YME2 (Mitochondrial escape protein 2) in Saccharomyces cerevisiae

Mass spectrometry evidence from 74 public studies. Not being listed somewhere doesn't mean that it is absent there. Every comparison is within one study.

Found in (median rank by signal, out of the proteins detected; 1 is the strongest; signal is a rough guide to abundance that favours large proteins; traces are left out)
  meiotic cells [#710 of 2600 (1 study)]
  cultured cells [#1300 of 3400 (61 studies, middle half 940 to 1600)]
  colonies [#1400 of 2500 (1 study)]

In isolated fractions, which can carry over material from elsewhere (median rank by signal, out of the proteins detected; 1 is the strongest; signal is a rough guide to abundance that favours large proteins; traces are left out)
  cultured cells, mitochondria [#200 of 2600 (7 studies, 34 to 580)]
  cultured cells, carbonate-washed membranes [#290 of 2900 (1 study)]
  cultured cells, vacuolar membrane [#330 of 2600 (1 study)]
  cultured cells, nucleus [#420 of 3400 (1 study)]
  cultured cells, crude membranes [#570 of 3500 (1 study)]
  cultured cells, insoluble fraction [#820 of 3200 (1 study)]

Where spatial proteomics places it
  mitochondrion [yeast cells]

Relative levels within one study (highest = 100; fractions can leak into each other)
  fractions of cultured cells: carbonate-washed membranes 100, ER membranes, Rtn1 immunoisolation 82, crude membranes 57, whole 44
  fractions of cultured cells: 3,000 g pellet 100, 1,000 g pellet 80, 6,000 g pellet 29

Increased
  clarified lysate of Saccharomyces cerevisiae BY4742 cells from log-phase culture; desiccated and rehydrated soluble fraction vs total lysate: 2.3-fold (n=3)
  Saccharomyces cerevisiae cells; ethanol vs glucose as carbon source, wild type: 3.3-fold (n=4)

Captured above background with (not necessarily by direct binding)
  anti-GFP pull-downs from phosphate-starved (8 h) Saccharomyces cerevisiae cells; Atg11-3GFP pull-down vs GFP alone: quantified only in Atg11-GFP (n=4)
  GFP-Trap pull-downs from baker's yeast cells; Pwp2-GFP pull-down vs GFP alone, both with empty vector: 2.1-fold (n=4)
  GFP-Trap pull-downs from baker's yeast cells; Utp18-GFP pull-down vs GFP alone, both with empty vector: 12-fold (n=4)
  GFP-Trap pull-downs from baker's yeast cells; Utp18-GFP pull-down vs GFP alone, both with b2-DHFR clogger induced: 2.2-fold (n=4)
  Protein A affinity purifications from Saccharomyces cerevisiae mitochondria; Mic60-PA pull-down vs untagged wild-type control: 4.8-fold (n=4)
  streptavidin pull-downs of biotinylated proteins from isolated mitochondria of Saccharomyces cerevisiae; intermembrane space APEX vs no APEX, wild type: 21-fold (n=4)

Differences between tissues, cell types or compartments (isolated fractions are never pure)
  high-speed sedimentation fractions of cross-linked lysate of Saccharomyces cerevisiae cells expressing Myc-tagged Tpk3; pellet vs supernatant fraction, unstressed: 3.7-fold higher (n=3)
  Saccharomyces cerevisiae cells expressing Elo3 bait grown in SCD complete medium; Elo3-isolated ER membranes vs whole cell lysate: 3.9-fold higher (n=3)
  Saccharomyces cerevisiae cells expressing Rtn1 bait grown in SCD complete medium; Rtn1-isolated ER membranes vs whole cell lysate: 3.9-fold higher (n=3)